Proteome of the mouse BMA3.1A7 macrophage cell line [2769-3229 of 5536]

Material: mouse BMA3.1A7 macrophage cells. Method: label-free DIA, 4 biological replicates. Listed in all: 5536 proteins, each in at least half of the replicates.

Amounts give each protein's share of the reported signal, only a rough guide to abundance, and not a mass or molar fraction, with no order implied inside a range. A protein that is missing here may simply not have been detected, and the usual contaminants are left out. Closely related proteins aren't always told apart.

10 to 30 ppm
gene,name
Aarsd1,Alanyl-tRNA editing protein Aarsd1
Abca9,ATP-binding cassette sub-family A member 9
Abcc1,Multidrug resistance-associated protein 1
Abcf3,ATP-binding cassette sub-family F member 3
Abhd11,sn-1-specific diacylglycerol lipase ABHD11
Abr,Active breakpoint cluster region-related protein
Acbd6,Acyl-CoA-binding domain-containing protein 6
Acot8,Acyl-coenzyme A thioesterase 8
Acp2,Lysosomal acid phosphatase
Adam15,Disintegrin and metalloproteinase domain-containing protein 15
Add1,Alpha-adducin
Add3,Gamma-adducin
Adrm1,Proteasomal ubiquitin receptor ADRM1
Aga,N(4)-(beta-N-acetylglucosaminyl)-L-asparaginase
Ago2,Protein argonaute-2
Alcam,CD166 antigen
Aldh1l2,Mitochondrial 10-formyltetrahydrofolate dehydrogenase
Alg5,Dolichyl-phosphate beta-glucosyltransferase
Anks1a,Ankyrin repeat and SAM domain-containing protein 1A
Ap1g2,AP-1 complex subunit gamma-like 2
Ap3b2/Ap3b1,AP-3 complex subunit beta-2
Ap3d1,AP-3 complex subunit delta-1
Ap3m2/Ap3m1,AP-3 complex subunit mu-2
Apip,Methylthioribulose-1-phosphate dehydratase
Arfgef2,Brefeldin A-inhibited guanine nucleotide-exchange protein 2
Arhgef10l,Rho guanine nucleotide exchange factor 10-like protein
Arl6ip1,ADP-ribosylation factor-like protein 6-interacting protein 1
Armc10,Armadillo repeat-containing protein 10
Armc8,Armadillo repeat-containing protein 8
Asrgl1,Isoaspartyl peptidase/L-asparaginase
Atad2,ATPase family AAA domain-containing protein 2
Atf7,Cyclic AMP-dependent transcription factor ATF-7
Atpaf1,ATP synthase mitochondrial F1 complex assembly factor 1
Bckdha,"2-oxoisovalerate dehydrogenase subunit alpha, mitochondrial"
Bckdk,Branched-chain alpha-ketoacid dehydrogenase kinase
Bcl10,B-cell lymphoma/leukemia 10
Bmp2k,BMP-2-inducible protein kinase
Bod1l,Biorientation of chromosomes in cell division protein 1-like 1
Brd2,Bromodomain-containing protein 2
Brd3,Bromodomain-containing protein 3
Bud13,BUD13 homolog
Camk1,Calcium/calmodulin-dependent protein kinase type 1
Casc3,Protein CASC3
Casp7,Caspase-7
Casp9,Caspase-9
Ccdc25,Coiled-coil domain-containing protein 25
Ccdc59,Thyroid transcription factor 1-associated protein 26
Ccnh,Cyclin-H
Ccnt1,Cyclin-T1
Cdc16,Cell division cycle protein 16 homolog
Cdk12,Cyclin-dependent kinase 12
Cdk5rap3,CDK5 regulatory subunit-associated protein 3
Cdk7,Cyclin-dependent kinase 7
Cdkn1c,Cyclin-dependent kinase inhibitor 1C
Cdkn2aip,CDKN2A-interacting protein
Cebpz,CCAAT/enhancer-binding protein zeta
Cenpv,Centromere protein V
Cep170,Centrosomal protein of 170 kDa
Cers5,Ceramide synthase 5
Cert1,Ceramide transfer protein
Cetn3,Centrin-3
Cfp,Properdin
Chchd6,MICOS complex subunit Mic25
Ciapin1,Anamorsin
Cip2a,Protein CIP2A
Clp1,Polyribonucleotide 5'-hydroxyl-kinase Clp1
Clpb,Mitochondrial disaggregase
Clybl,"Citramalyl-CoA lyase, mitochondrial"
Cmtr1,Cap-specific mRNA (nucleoside-2'-O-)-methyltransferase 1
Cnot11,CCR4-NOT transcription complex subunit 11
Coa7,Cytochrome c oxidase assembly factor 7
Commd5,COMM domain-containing protein 5
Coq3,"Ubiquinone biosynthesis O-methyltransferase, mitochondrial"
Coq7,"NADPH-dependent 3-demethoxyubiquinone 3-hydroxylase, mitochondrial"
Coq9,"Ubiquinone biosynthesis protein COQ9, mitochondrial"
Coro2a,Coronin-2A
Cpd,Carboxypeptidase D
Cpox,"Oxygen-dependent coproporphyrinogen-III oxidase, mitochondrial"
Cript,Cysteine-rich PDZ-binding protein
Crot,Peroxisomal carnitine O-octanoyltransferase
Cst3,Cystatin-C
Cstf3,Cleavage stimulation factor subunit 3
Ctdspl2,CTD small phosphatase-like protein 2
Cuedc2,CUE domain-containing protein 2
Custos,Protein CUSTOS
Cwc27,Spliceosome-associated protein CWC27 homolog
Daglb,Diacylglycerol lipase-beta
Dars2,"Aspartate--tRNA ligase, mitochondrial"
Dbr1,Lariat debranching enzyme
Dcaf8,DDB1- and CUL4-associated factor 8
Dck,Deoxycytidine kinase
Dctn4,Dynactin subunit 4
Dcun1d1,DCN1-like protein 1
Ddx28,Probable ATP-dependent RNA helicase DDX28
Ddx41,Probable ATP-dependent RNA helicase DDX41
Def6,Differentially expressed in FDCP 6
Degs1,Sphingolipid delta(4)-desaturase DES1
Dennd4c,DENN domain-containing protein 4C
Dhrs7,Dehydrogenase/reductase SDR family member 7
Dhrs7b,Dehydrogenase/reductase SDR family member 7B
Dhx29,ATP-dependent RNA helicase DHX29
Dhx33,ATP-dependent RNA helicase DHX33
Dip2b,Disco-interacting protein 2 homolog B
Dlg1,Disks large homolog 1
Dlgap4,Disks large-associated protein 4
Dnaaf10,Dynein axonemal assembly factor 10
Dnajb6,DnaJ homolog subfamily B member 6
Dnajc21,DnaJ homolog subfamily C member 21
Dnajc5,DnaJ homolog subfamily C member 5
Dnmt3a,DNA (cytosine-5)-methyltransferase 3A
Dnttip1,Deoxynucleotidyltransferase terminal-interacting protein 1
Dock10,Dedicator of cytokinesis protein 10
Dock11,Dedicator of cytokinesis protein 11
Dock7,Dedicator of cytokinesis protein 7
Dph1,2-(3-amino-3-carboxypropyl)histidine synthase subunit 1
Dph2,2-(3-amino-3-carboxypropyl)histidine synthase subunit 2
Dvl2,Segment polarity protein dishevelled homolog DVL-2
Echdc1,Ethylmalonyl-CoA decarboxylase
Emc3,ER membrane protein complex subunit 3
Emilin2,EMILIN-2
Enoph1,Enolase-phosphatase E1
Eral1,"GTPase Era, mitochondrial"
Esyt2,Extended synaptotagmin-2
Etfdh,"Electron transfer flavoprotein-ubiquinone oxidoreductase, mitochondrial"
Evi2b,Protein EVI2B
Exoc1,Exocyst complex component 1
Exoc3,Exocyst complex component 3
Exoc4,Exocyst complex component 4
Exosc1,Exosome complex component CSL4
Ezh2,Histone-lysine N-methyltransferase EZH2
Fam111a,Serine protease FAM111A
Fam133b,Protein FAM133B
Fam76b,Protein FAM76B
Fcf1,rRNA-processing protein FCF1 homolog
Fdx2,"Ferredoxin-2, mitochondrial"
Fech,"Ferrochelatase, mitochondrial"
Fes,Tyrosine-protein kinase Fes/Fps
Fgd3,"FYVE, RhoGEF and PH domain-containing protein 3"
Fli1,Friend leukemia integration 1 transcription factor
Fyn,Tyrosine-protein kinase Fyn
Gabpb2,GA-binding protein subunit beta-2
Gbe1,"1,4-alpha-glucan-branching enzyme"
Gcfc2,Intron Large complex component GCFC2
Ggps1,Geranylgeranyl pyrophosphate synthase
Gins1,DNA replication complex GINS protein PSF1
Gins3,DNA replication complex GINS protein PSF3
Gipc1,PDZ domain-containing protein GIPC1
Gmds,"GDP-mannose 4,6 dehydratase"
Gmeb2,Glucocorticoid modulatory element-binding protein 2
Gmpr2,GMP reductase 2
Gne,Bifunctional UDP-N-acetylglucosamine 2-epimerase/N-acetylmannosamine kinase
Golga5,Golgin subfamily A member 5
Golph3,Golgi phosphoprotein 3
Gosr1,Golgi SNAP receptor complex member 1
Gpx1,Glutathione peroxidase 1
Gpx4,Phospholipid hydroperoxide glutathione peroxidase GPX4
Grsf1,G-rich sequence factor 1
Gss,Glutathione synthetase
Gtf3c1,General transcription factor 3C polypeptide 1
Gyg1,Glycogenin-1
Gys1,"Glycogen [starch] synthase, muscle"
H6pd,GDH/6PGL endoplasmic bifunctional protein
Hacd3,Very-long-chain (3R)-3-hydroxyacyl-CoA dehydratase 3
Hars2,"Histidine--tRNA ligase, mitochondrial"
Helb,DNA helicase B
Hmox1,Heme oxygenase 1
Hnrnph2,Heterogeneous nuclear ribonucleoprotein H2
Hpcal1,Hippocalcin-like protein 1
Hpf1,Histone PARylation factor 1
Hs1bp3,HCLS1-binding protein 3
Hsd17b11,Estradiol 17-beta-dehydrogenase 11
Htatip2,Protein HTATIP2
Htatsf1,17S U2 SnRNP complex component HTATSF1
Icam2,Intercellular adhesion molecule 2
Idi1,Isopentenyl-diphosphate Delta-isomerase 1
Ift22,Intraflagellar transport protein 22 homolog
Ikbkb,Inhibitor of nuclear factor kappa-B kinase subunit beta
Inppl1,"Phosphatidylinositol 3,4,5-trisphosphate 5-phosphatase 2"
IntS13,Integrator complex subunit 13
Ints3,Integrator complex subunit 3
Ints9,Integrator complex subunit 9
Ipo11,Importin-11
Irak4,Interleukin-1 receptor-associated kinase 4
Irf2,Interferon regulatory factor 2
Irf3,Interferon regulatory factor 3
Isoc2a,Isochorismatase domain-containing protein 2A
Itch,E3 ubiquitin-protein ligase Itchy
Itgal,Integrin alpha-L
Ivns1abp,Influenza virus NS1A-binding protein homolog
Junb,Transcription factor JunB
Kcmf1,E3 ubiquitin-protein ligase KCMF1
Kdm2a,Lysine-specific demethylase 2A
Kdm3b,Lysine-specific demethylase 3B
Kif11,Kinesin-like protein KIF11
Kif15,Kinesin-like protein KIF15
Kif4,Chromosome-associated kinesin KIF4
Kpna6,Importin subunit alpha-7
Krt19,"Keratin, type I cytoskeletal 19"
Kti12,Protein KTI12 homolog
Lars2,"Probable leucine--tRNA ligase, mitochondrial"
Ldah,Lipid droplet-associated hydrolase
Lemd3,Inner nuclear membrane protein Man1
Limd1,LIM domain-containing protein 1
Lipe,Hormone-sensitive lipase
Lpcat1,Lysophosphatidylcholine acyltransferase 1
Lpcat3,Lysophospholipid acyltransferase 5
Lsm2,U6 snRNA-associated Sm-like protein LSm2
Ltn1,E3 ubiquitin-protein ligase listerin
Luc7l3,Luc7-like protein 3
Mafg,Transcription factor MafG
Man2a1,Alpha-mannosidase 2
Map2k2,Dual specificity mitogen-activated protein kinase kinase 2
Map2k3,Dual specificity mitogen-activated protein kinase kinase 3
Mapkapk3,MAP kinase-activated protein kinase 3
Mcat,"Malonyl-CoA-acyl carrier protein transacylase, mitochondrial"
Mccc1,"Methylcrotonoyl-CoA carboxylase subunit alpha, mitochondrial"
Mccc2,"Methylcrotonoyl-CoA carboxylase beta chain, mitochondrial"
Mcl1,Induced myeloid leukemia cell differentiation protein Mcl-1 homolog
Mcu,"Calcium uniporter protein, mitochondrial"
Meaf6,Chromatin modification-related protein MEAF6
Med17,Mediator of RNA polymerase II transcription subunit 17
Med8,Mediator of RNA polymerase II transcription subunit 8
Mef2c,Myocyte-specific enhancer factor 2C
Mettl13,eEF1A lysine and N-terminal methyltransferase
Mfsd10,Major facilitator superfamily domain-containing protein 10
Mlf2,Myeloid leukemia factor 2
Mms19,MMS19 nucleotide excision repair protein homolog
Mnat1,CDK-activating kinase assembly factor MAT1
Mrpl27,Large ribosomal subunit protein bL27m
Mrpl3,Large ribosomal subunit protein uL3m
Mrpl34,Large ribosomal subunit protein bL34m
Mrpl37,Large ribosomal subunit protein mL37
Mrpl47,Large ribosomal subunit protein uL29m
Mrps10,Small ribosomal subunit protein uS10m
Mrps31,Small ribosomal subunit protein mS31
Mrtfb,Myocardin-related transcription factor B
Mtf2,Metal-response element-binding transcription factor 2
Mtpap,"Poly(A) RNA polymerase, mitochondrial"
Mtss1,Protein MTSS 1
Mylk,"Myosin light chain kinase, smooth muscle"
Myo1e,Unconventional myosin-Ie
Myo9b,Unconventional myosin-IXb
Nab2,NGFI-A-binding protein 2
Naga,Alpha-N-acetylgalactosaminidase
Ncaph2,Condensin-2 complex subunit H2
Ncbp3,Nuclear cap-binding protein subunit 3
Nceh1,Neutral cholesterol ester hydrolase 1
Nck1,SH2/SH3 adapter protein Nck1
Ndufa12,NADH dehydrogenase [ubiquinone] 1 alpha subcomplex subunit 12
Ndufaf4,NADH dehydrogenase [ubiquinone] 1 alpha subcomplex assembly factor 4
Ndufaf7,"Protein arginine methyltransferase NDUFAF7, mitochondrial"
Nek7,Serine/threonine-protein kinase Nek7
Nek9,Serine/threonine-protein kinase Nek9
Nfkb1,Nuclear factor NF-kappa-B p105 subunit
Nfyc,Nuclear transcription factor Y subunit gamma
Nipsnap2,Protein NipSnap homolog 2
Nisch,Nischarin
Nit2,Omega-amidase NIT2
Nkrf,NF-kappa-B-repressing factor
Nlrp3,"NACHT, LRR and PYD domains-containing protein 3"
Nme7,Nucleoside diphosphate kinase homolog 7
Noa1,Nitric oxide-associated protein 1
Nol8,Nucleolar protein 8
Nom1,Nucleolar MIF4G domain-containing protein 1
Nop9,Nucleolar protein 9
Npc1,NPC intracellular cholesterol transporter 1
Nras,GTPase NRas
Nrf1,Nuclear respiratory factor 1
Nsmce3,Non-structural maintenance of chromosomes element 3 homolog
Nt5c3b,7-methylguanosine phosphate-specific 5'-nucleotidase
Ntpcr,Cancer-related nucleoside-triphosphatase homolog
Nudt14,Uridine diphosphate glucose pyrophosphatase NUDT14
Nudt16l1,Tudor-interacting repair regulator protein
Nudt9,"ADP-ribose pyrophosphatase, mitochondrial"
Numb,Protein numb homolog
Nup37,Nucleoporin Nup37
Odr4,Protein odr-4 homolog
Ostc,Oligosaccharyltransferase complex subunit OSTC
Otud6b,Deubiquitinase OTUD6B
Pacc1,Proton-activated chloride channel
Parvg,Gamma-parvin
Paxbp1,PAX3- and PAX7-binding protein 1
Pccb,"Propionyl-CoA carboxylase beta chain, mitochondrial"
Pclaf,PCNA-associated factor
Pcm1,Pericentriolar material 1 protein
Pdcd2,Programmed cell death protein 2
Pde6d,"Retinal rod rhodopsin-sensitive cGMP 3',5'-cyclic phosphodiesterase subunit delta"
Pdhx,"Pyruvate dehydrogenase protein X component, mitochondrial"
Pdrg1,p53 and DNA damage-regulated protein 1
Pdxp,Chronophin
Pex16,Peroxisomal membrane protein PEX16
Pgm3,Phosphoacetylglucosamine mutase
Phf10,PHD finger protein 10
Pi4ka,Phosphatidylinositol 4-kinase alpha
Pigt,GPI-anchor transamidase component PIGT
Pih1d1,PIH1 domain-containing protein 1
Pik3c3,Phosphatidylinositol 3-kinase catalytic subunit type 3
Pik3cg,"Phosphatidylinositol 4,5-bisphosphate 3-kinase catalytic subunit gamma isoform"
Pik3r4,Phosphoinositide 3-kinase regulatory subunit 4
Pilra,Paired immunoglobulin-like type 2 receptor alpha
Pinx1,PIN2/TERF1-interacting telomerase inhibitor 1
Pla2g15,Lysosomal phospholipase A and acyltransferase
Plcb3,"1-phosphatidylinositol 4,5-bisphosphate phosphodiesterase beta-3"
Plekho1,Pleckstrin homology domain-containing family O member 1
Plod1,"Procollagen-lysine,2-oxoglutarate 5-dioxygenase 1"
Poglut1,Protein O-glucosyltransferase 1
Pogz,Pogo transposable element with ZNF domain
Polr1h,DNA-directed RNA polymerase I subunit RPA12
Pou2f1,"POU domain, class 2, transcription factor 1"
Ppa2,"Inorganic pyrophosphatase 2, mitochondrial"
Ppig,Peptidyl-prolyl cis-trans isomerase G
Ppil4,Peptidyl-prolyl cis-trans isomerase-like 4
Ppm1a,Protein phosphatase 1A
Ppm1f,Protein phosphatase 1F
Ppp1r9b,Neurabin-2
Ppp2r1b,Serine/threonine-protein phosphatase 2A 65 kDa regulatory subunit A beta isoform
Ppp2r2a,Serine/threonine-protein phosphatase 2A 55 kDa regulatory subunit B alpha isoform
Ppp4r3b,Serine/threonine-protein phosphatase 4 regulatory subunit 3B
Ppwd1,Peptidylprolyl isomerase domain and WD repeat-containing protein 1
Prkacb,cAMP-dependent protein kinase catalytic subunit beta
Prorsd1,Prolyl-tRNA synthetase associated domain-containing protein 1
Prpf38b,Pre-mRNA-splicing factor 38B
Prpsap1,Phosphoribosyl pyrophosphate synthase-associated protein 1
Psmd10,26S proteasome non-ATPase regulatory subunit 10
Ptpn2,Tyrosine-protein phosphatase non-receptor type 2
Q3U6N9,UPF0488 protein C8orf33 homolog
Q3UE31,Uncharacterized protein KIAA0930 homolog
Q8R3Y5,Uncharacterized protein C19orf47 homolog
Q8VE95,UPF0598 protein C8orf82 homolog
Qtrt2,Queuine tRNA-ribosyltransferase accessory subunit 2
Rab5a,Ras-related protein Rab-5A
Rabep2,Rab GTPase-binding effector protein 2
Rad50,DNA repair protein RAD50
Rad51ap1,RAD51-associated protein 1
Ramac,RNA guanine-N7 methyltransferase activating subunit
Ranbp10,Ran-binding protein 10
Rcor1,REST corepressor 1
Reps1,RalBP1-associated Eps domain-containing protein 1
Rnf181,E3 ubiquitin-protein ligase RNF181
Rnf2,E3 ubiquitin-protein ligase RING2
Rnf20,E3 ubiquitin-protein ligase BRE1A
Rnf40,E3 ubiquitin-protein ligase BRE1B
Rock2,Rho-associated protein kinase 2
Rp2,Protein XRP2
Rpe,Ribulose-phosphate 3-epimerase
Rprd2,Regulation of nuclear pre-mRNA domain-containing protein 2
Rps6ka5,Ribosomal protein S6 kinase alpha-5
Rpusd4,"Pseudouridylate synthase RPUSD4, mitochondrial"
Rrp36,Ribosomal RNA processing protein 36 homolog
Rtf1,RNA polymerase-associated protein RTF1 homolog
Rtn4,Reticulon-4
Samsn1,SAM domain-containing protein SAMSN-1
Sar1a,Small COPII coat GTPase SAR1A
Sars2,"Serine--tRNA ligase, mitochondrial"
Sbno1,Protein strawberry notch homolog 1
Scaf1,"Splicing factor, arginine/serine-rich 19"
Scly,Selenocysteine lyase
Sco2,"Protein SCO2 homolog, mitochondrial"
Sdc4,Syndecan-4
Sfr1,Swi5-dependent recombination DNA repair protein 1 homolog
Sgpp1,Sphingosine-1-phosphate phosphatase 1
Sh3bp2,SH3 domain-binding protein 2
Shfl,Shiftless antiviral inhibitor of ribosomal frameshifting protein homolog
Sigmar1,Sigma non-opioid intracellular receptor 1
Skp1,S-phase kinase-associated protein 1
Slc12a2,Solute carrier family 12 member 2
Slc25a20,Mitochondrial carnitine/acylcarnitine carrier protein
Slc38a1,Sodium-coupled neutral amino acid symporter 1
Slc7a1,High affinity cationic amino acid transporter 1
Smap1,Stromal membrane-associated protein 1
Smg9,Nonsense-mediated mRNA decay factor SMG9
Snap29,Synaptosomal-associated protein 29
Snx17,Sorting nexin-17
Sorbs1,Sorbin and SH3 domain-containing protein 1
Sp110,Sp110 nuclear body protein
Spn,Leukosialin
Spryd7,SPRY domain-containing protein 7
Sptan1,"Spectrin alpha chain, non-erythrocytic 1"
Srxn1,Sulfiredoxin-1
Ssu72,RNA polymerase II subunit A C-terminal domain phosphatase SSU72
Stag1,Cohesin subunit SA-1
Stat1,Signal transducer and activator of transcription 1
Stat3,Signal transducer and activator of transcription 3
Stat5a/Stat5b,Signal transducer and activator of transcription 5A
Strn4,Striatin-4
Stx4,Syntaxin-4
Stx6,Syntaxin-6
Stx8,Syntaxin-8
Stxbp3,Syntaxin-binding protein 3
Sun2,SUN domain-containing protein 2
Surf1,Surfeit locus protein 1
Syn1,Synapsin-1
Tacc3,Transforming acidic coiled-coil-containing protein 3
Taf9,Transcription initiation factor TFIID subunit 9
Taok3,Serine/threonine-protein kinase TAO3
Tbc1d10b,TBC1 domain family member 10B
Tent4b,Terminal nucleotidyltransferase 4B
Tex30,Testis-expressed protein 30
Thada,tRNA (32-2'-O)-methyltransferase regulator THADA
Them6,Protein THEM6
Thoc6,THO complex subunit 6 homolog
Tia1,Cytotoxic granule associated RNA binding protein TIA1
Timm23,Mitochondrial import inner membrane translocase subunit Tim23
Timm8a1,Mitochondrial import inner membrane translocase subunit Tim8 A
Tmem106a,Transmembrane protein 106A
Tmem11,"Transmembrane protein 11, mitochondrial"
Tmem14c,Transmembrane protein 14C
Tmem165,Putative divalent cation/proton antiporter TMEM165
Tnpo2,Transportin-2
Tns3,Tensin-3
Tom1,Target of Myb1 membrane trafficking protein
Tom1l2,TOM1-like protein 2
Top3b,DNA topoisomerase 3-beta-1
Trappc1,Trafficking protein particle complex subunit 1
Trappc12,Trafficking protein particle complex subunit 12
Trip10,Cdc42-interacting protein 4
Trmt10a,tRNA methyltransferase 10 homolog A
Trmt10c,tRNA methyltransferase 10 homolog C
Trmt61a,tRNA (adenine(58)-N(1))-methyltransferase catalytic subunit TRMT61A
Ttf2,Transcription termination factor 2
Tubgcp2,Gamma-tubulin complex component 2
Tut1,Speckle targeted PIP5K1A-regulated poly(A) polymerase
Ube2c,Ubiquitin-conjugating enzyme E2 C
Ubqln1,Ubiquilin-1
Ubqln4,Ubiquilin-4
Ubr2,E3 ubiquitin-protein ligase UBR2
Ubxn4,UBX domain-containing protein 4
Unc45a,Protein unc-45 homolog A
Use1,Vesicle transport protein USE1
Usf2,Upstream stimulatory factor 2
Usp4,Ubiquitin carboxyl-terminal hydrolase 4
Usp9x,Ubiquitin carboxyl-terminal hydrolase 9X
Uvrag,UV radiation resistance-associated protein
Vma12,Vacuolar ATPase assembly protein VMA12
Vps18,Vacuolar protein sorting-associated protein 18 homolog
Vps33a,Vacuolar protein sorting-associated protein 33A
Vps39,Vam6/Vps39-like protein
Vps45,Vacuolar protein sorting-associated protein 45
Vwa8,von Willebrand factor A domain-containing protein 8
Washc3,WASH complex subunit 3
Washc4,WASH complex subunit 4
Wdr26,WD repeat-containing protein 26
Wdr33,pre-mRNA 3' end processing protein WDR33
Wdr48,WD repeat-containing protein 48
Wdr70,WD repeat-containing protein 70
Wdr75,WD repeat-containing protein 75
Wdr91,WD repeat-containing protein 91
Xpo7,Exportin-7
Xrn1,5'-3' exoribonuclease 1
Yif1b,Protein YIF1B
Yipf3,Protein YIPF3
Yipf4,Protein YIPF4
Ythdc1,YTH domain-containing protein 1
Ythdf1,YTH domain-containing family protein 1
Zc3h13,Zinc finger CCCH domain-containing protein 13
Zfpl1,Zinc finger protein-like 1
Zfyve19,Abscission/NoCut checkpoint regulator
Zmpste24,CAAX prenyl protease 1 homolog
Znf512,Zinc finger protein 512
Znf771,Zinc finger protein 771
Zwint,Outer kinetochore KNL1 complex subunit ZWINT